High density lipoprotein binding protein (HDLBP), Bos taurus [F1MT25]

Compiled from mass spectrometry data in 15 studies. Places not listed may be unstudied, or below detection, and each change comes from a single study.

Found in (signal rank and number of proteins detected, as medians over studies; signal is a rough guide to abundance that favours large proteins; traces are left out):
  MDBK cells	no. 120 of 3100 (1 study)
  MDBK cells (Bos taurus with Caprine alphaherpesvirus 1)	no. 160 of 3100 (1 study)
  rumen epithelium	no. 160 of 3000 (1 study)
  endometrial epithelial cells	no. 180 of 1700 (1 study)
  blastocyst	no. 250 of 2200 (2 studies, 96 to 410)
  corpus luteum	no. 260 of 1700 (1 study)
  kidney	no. 530 of 5200 (1 study)
  anterior pituitary	no. 480 of 3800 (1 study)
  arcuate nucleus	no. 570 of 4300 (1 study)
  testis	no. 730 of 4400 (1 study)
  cumulus cells	no. 800 of 2100 (1 study)
  4-6 cell embryo	no. 810 of 1600 (1 study)
  submandibular gland	no. 1300 of 3100 (1 study)
  embryo	no. 1100 of 1700 (1 study)

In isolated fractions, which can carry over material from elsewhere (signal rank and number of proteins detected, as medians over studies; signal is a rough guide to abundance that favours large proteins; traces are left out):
  uterine fluid, extracellular vesicles	no. 340 of 1200 (1 study)

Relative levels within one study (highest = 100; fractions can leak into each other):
  blastocyst 100, 4-6 cell embryo 11, 8-12 cell embryo 5

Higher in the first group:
  blastocyst vs 8-12 cell stage, in pools of 4 in vivo-developed embryos from Holstein donor cows: 8.3-fold (n=4)

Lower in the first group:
  estrous cycle day 8-12 vs day 5-7, in corpus luteum of German Fleckvieh dairy cows: 3.1-fold (n=8)

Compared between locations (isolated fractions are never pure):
  outer cortex region 1 vs outer cortex region 2, in insoluble fraction of lens cortex fiber cells from bovine lenses: 6.9-fold higher (n=4)